## Proteins in human Capan-2 pancreatic ductal adenocarcinoma cells [1-222 of 2223]

Capan-2 is a human cell line derived from pancreatic ductal adenocarcinoma, a cancer with poor prognosis that is usually driven by mutant KRAS and aberrant kinase signalling. Whole-cell lysates of cultured cells were digested with trypsin and measured by label-free mass spectrometry, as a baseline for phosphoproteomic profiling of kinase activity.

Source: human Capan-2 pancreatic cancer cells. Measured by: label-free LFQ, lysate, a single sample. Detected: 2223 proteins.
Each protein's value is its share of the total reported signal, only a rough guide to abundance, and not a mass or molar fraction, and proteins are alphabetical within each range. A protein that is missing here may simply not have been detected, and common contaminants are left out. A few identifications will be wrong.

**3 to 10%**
* Actin, cytoplasmic 2 (ACTG1)
* Keratin, type II cytoskeletal 8 (KRT8)
* Protein-glutamine gamma-glutamyltransferase 2 (TGM2/TGM5/TGM4)

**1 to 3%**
* Fructose-bisphosphate aldolase A (ALDOA)
* Annexin A2 (ANXA2/ANXA2P2)
* Elongation factor 1-alpha 1 (EEF1A1/EEF1A1P5)
* Alpha-enolase (ENO1)
* Glyceraldehyde-3-phosphate dehydrogenase (GAPDH)
* Histone H2B type 2-E (H2BC21/H2BC11/H2BC3/…)
* Heat shock protein HSP 90-alpha (HSP90AA1/HSP90AA5P/HSP90AA2P/…)
* Keratin, type I cytoskeletal 18 (KRT18)
* Pyruvate kinase PKM (PKM/PKLR)
* Peptidyl-prolyl cis-trans isomerase A (PPIA/PPIAL4F/PPIAL4C/…)
* Tubulin alpha-1B chain (TUBA1B/TUBA4B)
* Tubulin beta-4B chain (TUBB4B)

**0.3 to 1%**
* Alpha-actinin-4 (ACTN4/ACTN3)
* Neuroblast differentiation-associated protein AHNAK (AHNAK/NRIP1)
* Annexin A1 (ANXA1)
* Calmodulin-3 (CALM3/CALM2/CALM1/…)
* Calreticulin (CALR)
* Cofilin-1 (CFL1)
* Clathrin heavy chain 1 (CLTC)
* Exportin-2 (CSE1L)
* Cathepsin D (CTSD)
* Elongation factor 2 (EEF2)
* Ezrin (EZR)
* Fatty acid synthase (FASN)
* Filamin-B (FLNB)
* Glutathione S-transferase P (GSTP1)
* Histone H2AX (H2AX)
* Heterogeneous nuclear ribonucleoproteins A2/B1 (HNRNPA2B1)
* Heterogeneous nuclear ribonucleoprotein K (HNRNPK)
* Heat shock protein HSP 90-beta (HSP90AB1/HSP90AB3P)
* Endoplasmin (HSP90B1)
* Heat shock 70 kDa protein 1A (HSPA1A/HSPA1B)
* Endoplasmic reticulum chaperone BiP (HSPA5)
* Heat shock cognate 71 kDa protein (HSPA8)
* Stress-70 protein, mitochondrial (HSPA9)
* Heat shock protein beta-1 (HSPB1)
* 60 kDa heat shock protein, mitochondrial (HSPD1)
* Keratin, type II cytoskeletal 7 (KRT7)
* Prelamin-A/C (LMNA/SPATA1)
* Malate dehydrogenase, mitochondrial (MDH2)
* Myosin-9 (MYH9/ACIN1/MYH7/…)
* Nucleolin (NCL)
* Nucleophosmin (NPM1)
* Protein disulfide-isomerase (P4HB)
* Protein disulfide-isomerase A3 (PDIA3)
* Protein disulfide-isomerase A4 (PDIA4)
* Profilin-1 (PFN1)
* Phosphoglycerate kinase 1 (PGK1)
* Plectin (PLEC)
* Prothymosin alpha (PTMA)
* Protein S100-A11 (S100A11)
* Protein S100-A4 (S100A4)
* Protein S100-A6 (S100A6)
* Transketolase (TKT)
* Triosephosphate isomerase (TPI1)
* Tropomyosin alpha-3 chain (TPM3)
* 14-3-3 protein epsilon (YWHAE)
* 14-3-3 protein zeta/delta (YWHAZ)

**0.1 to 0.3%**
* Alanine--tRNA ligase, cytoplasmic (AARS1)
* Actin, aortic smooth muscle (ACTA2/ACTG2)
* Actin, cytoplasmic 1 (ACTB/ACTBL2/POTEKP)
* Adenosylhomocysteinase (AHCY)
* Aldo-keto reductase family 1 member B1 (AKR1B1)
* Retinaldehyde dehydrogenase 3 (ALDH1A3)
* Annexin A3 (ANXA3)
* Annexin A4 (ANXA4)
* Annexin A5 (ANXA5)
* Bifunctional purine biosynthesis protein ATIC (ATIC)
* ATP synthase F(1) complex subunit alpha, mitochondrial (ATP5F1A)
* ATP synthase F(1) complex subunit beta, mitochondrial (ATP5F1B)
* Adenylyl cyclase-associated protein 1 (CAP1)
* Macrophage-capping protein (CAPG)
* T-complex protein 1 subunit beta (CCT2)
* T-complex protein 1 subunit zeta (CCT6A)
* T-complex protein 1 subunit theta (CCT8)
* Chloride intracellular channel protein 1 (CLIC1)
* Coactosin-like protein (COTL1)
* Catenin alpha-1 (CTNNA1/CTNNA2/CTNNA3)
* Src substrate cortactin (CTTN)
* ATP-dependent RNA helicase A (DHX9)
* Scavenger receptor cysteine-rich domain-containing protein DMBT1 (DMBT1)
* Cytoplasmic dynein 1 heavy chain 1 (DYNC1H1)
* Elongation factor 1-delta (EEF1D)
* Elongation factor 1-gamma (EEF1G)
* Eukaryotic initiation factor 4A-I (EIF4A1)
* Eukaryotic translation initiation factor 5A-1 (EIF5A/EIF5AL1/EIF5A2)
* Protein FAM3C (FAM3C)
* Filamin-A (FLNA)
* Neutral alpha-glucosidase AB (GANAB)
* Rab GDP dissociation inhibitor beta (GDI2)
* Glucose-6-phosphate isomerase (GPI/SIX5)
* Histone H1.4 (H1-4)
* Histone H2A type 1-D (H2AC7)
* Histone H2B type 1-C/E/F/G/I (H2BC4/H2BC12/H2BC14/…)
* Histone H3.3 (H3-3A)
* Histone H4 (H4C1)
* High mobility group protein B1 (HMGB1/HMGB1P1)
* Heterogeneous nuclear ribonucleoprotein A1 (HNRNPA1)
* Heterogeneous nuclear ribonucleoproteins C1/C2 (HNRNPC)
* Heterogeneous nuclear ribonucleoprotein D0 (HNRNPD)
* Heterogeneous nuclear ribonucleoprotein H (HNRNPH1)
* Heterogeneous nuclear ribonucleoprotein L (HNRNPL)
* Heterogeneous nuclear ribonucleoprotein M (HNRNPM)
* Heterogeneous nuclear ribonucleoprotein U (HNRNPU)
* Heat shock 70 kDa protein 4 (HSPA4)
* 10 kDa heat shock protein, mitochondrial (HSPE1)
* Heat shock protein 105 kDa (HSPH1)
* Hypoxia up-regulated protein 1 (HYOU1/TEX15)
* Isocitrate dehydrogenase [NADP] cytoplasmic (IDH1)
* Ras GTPase-activating-like protein IQGAP1 (IQGAP1)
* Integrin beta-4 (ITGB4)
* L-lactate dehydrogenase A chain (LDHA/LDHAL6A)
* Lamin-B1 (LMNB1)
* Matrin-3 (MATR3)
* Malate dehydrogenase, cytoplasmic (MDH1)
* Moesin (MSN)
* C-1-tetrahydrofolate synthase, cytoplasmic (MTHFD1)
* Major vault protein (MVP)
* Myosin light polypeptide 6 (MYL6)
* Myoferlin (MYOF)
* Nucleoside diphosphate kinase B (NME2/NME2P1)
* Puromycin-sensitive aminopeptidase (NPEPPS/NPEPPSL1)
* NAD(P)H dehydrogenase [quinone] 1 (NQO1)
* Polyadenylate-binding protein 1 (PABPC1/PABPC3/PABPC1L/…)
* Parkinson disease protein 7 (PARK7)
* Proliferating cell nuclear antigen (PCNA)
* Protein disulfide-isomerase A6 (PDIA6)
* Phosphoglycerate mutase 1 (PGAM1/PGAM2/PGAM4)
* Prohibitin 1 (PHB1)
* Peptidyl-prolyl cis-trans isomerase B (PPIB)
* Peroxiredoxin-1 (PRDX1)
* Peroxiredoxin-5, mitochondrial (PRDX5)
* Peroxiredoxin-6 (PRDX6)
* Prolyl endopeptidase (PREP)
* Prosaposin (PSAP)
* Polypyrimidine tract-binding protein 1 (PTBP1)
* Small ribosomal subunit protein RACK1 (RACK1)
* GTP-binding nuclear protein Ran (RAN)
* Large ribosomal subunit protein uL3 (RPL3/RPL3L)
* Large ribosomal subunit protein uL4 (RPL4)
* Large ribosomal subunit protein eL6 (RPL6)
* Large ribosomal subunit protein P2 (RPLP2/RPLP1)
* Small ribosomal subunit protein uS3 (RPS3)
* Small ribosomal subunit protein eS1 (RPS3A)
* Small ribosomal subunit protein eS7 (RPS7)
* Small ribosomal subunit protein eS8 (RPS8)
* Small ribosomal subunit protein uS2 (RPSA)
* 14-3-3 protein sigma (SFN)
* Splicing factor, proline- and glutamine-rich (SFPQ)
* ADP/ATP translocase 3 (SLC25A6)
* Gamma-synuclein (SNCG/SNCB)
* Staphylococcal nuclease domain-containing protein 1 (SND1)
* Stress-induced-phosphoprotein 1 (STIP1)
* Transgelin-2 (TAGLN2)
* Transaldolase (TALDO1)
* Thymosin beta-10 (TMSB10/TMSB4Y)
* Thymosin beta-4 (TMSB4X)
* Tropomyosin alpha-4 chain (TPM4)
* Tubulin beta chain (TUBB/TUBB8B)
* Elongation factor Tu, mitochondrial (TUFM)
* Thioredoxin (TXN)
* Ubiquitin-like modifier-activating enzyme 1 (UBA1)
* Vinculin (VCL)
* Transitional endoplasmic reticulum ATPase (VCP)
* Non-selective voltage-gated ion channel VDAC1 (VDAC1)
* Vimentin (VIM/PRPH/DES/…)
* WD repeat-containing protein 1 (WDR1)
* X-ray repair cross-complementing protein 5 (XRCC5)
* 14-3-3 protein beta/alpha (YWHAB)
* 14-3-3 protein gamma (YWHAG)

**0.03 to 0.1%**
* Actin-related protein 3 (ACTR3/ACTR3B/ACTR3C)
* Aldehyde dehydrogenase, dimeric NADP-preferring (ALDH3A1)
* Acidic leucine-rich nuclear phosphoprotein 32 family member A (ANP32A/ANP32D/ANP32CP)
* Sodium/potassium-transporting ATPase subunit alpha-1 (ATP1A1/ATP1A3/ATP1A4/…)
* Calpain-2 catalytic subunit (CAPN2/CAPN9)
* F-actin-capping protein subunit beta (CAPZB)
* T-complex protein 1 subunit epsilon (CCT5)
* T-complex protein 1 subunit eta (CCT7)
* Catenin delta-1 (CTNND1)
* Spliceosome RNA helicase DDX39B (DDX39B)
* Bifunctional glutamate/proline--tRNA ligase (EPRS1)
* ERO1-like protein alpha (ERO1A/ERO1B)
* Electron transfer flavoprotein subunit alpha, mitochondrial (ETFA)
* Trifunctional enzyme subunit alpha, mitochondrial (HADHA)
* Hepatoma-derived growth factor (HDGF)
* Heterogeneous nuclear ribonucleoprotein A3 (HNRNPA3)
* Heterogeneous nuclear ribonucleoprotein F (HNRNPF)
* Integrin beta-1 (ITGB1)
* Junction plakoglobin (JUP)
* Importin subunit beta-1 (KPNB1)
* LIM and SH3 domain protein 1 (LASP1)
* Leucine-rich PPR motif-containing protein, mitochondrial (LRPPRC)
* Macrophage migration inhibitory factor (MIF)
* 5'-nucleotidase (NT5E)
* Proliferation-associated protein 2G4 (PA2G4)
* Bifunctional phosphoribosylaminoimidazole carboxylase/phosphoribosylaminoimidazole succinocarboxamide synthetase (PAICS)
* Poly(rC)-binding protein 2 (PCBP2)
* Glucosidase 2 subunit beta (PRKCSH)
* DNA-dependent protein kinase catalytic subunit (PRKDC)
* Proteasome subunit alpha type-1 (PSMA1)
* Proteasome activator complex subunit 2 (PSME2)
* Ribonuclease inhibitor (RNH1)
* Large ribosomal subunit protein uL11 (RPL12)
* Large ribosomal subunit protein uL30 (RPL7)
* Large ribosomal subunit protein eL8 (RPL7A)
* Large ribosomal subunit protein uL10 (RPLP0/RPLP0P6)
* Small ribosomal subunit protein eS12 (RPS12)
* Small ribosomal subunit protein uS5 (RPS2)
* Ubiquitin-ribosomal protein eS31 fusion protein (RPS27A/UBA52/UBB/…)
* Small ribosomal subunit protein eS4, X isoform (RPS4X)
* Small ribosomal subunit protein uS4 (RPS9)
* Serpin H1 (SERPINH1)
* Protein SET (SET)
* Spectrin alpha chain, non-erythrocytic 1 (SPTAN1)
* Stathmin (STMN1/STMN4/SREBF1)
* Multifunctional methyltransferase subunit TRM112-like protein (TRMT112)
* UDP-glucose 6-dehydrogenase (UGDH)
* X-ray repair cross-complementing protein 6 (XRCC6)
* 14-3-3 protein theta (YWHAQ)

Cytoplasmic actin, glycolytic enzymes and chaperones lead the list, alongside the simple-epithelial keratins KRT8 and KRT18, as expected for a ductal carcinoma line. Transglutaminase 2 ranks unusually high.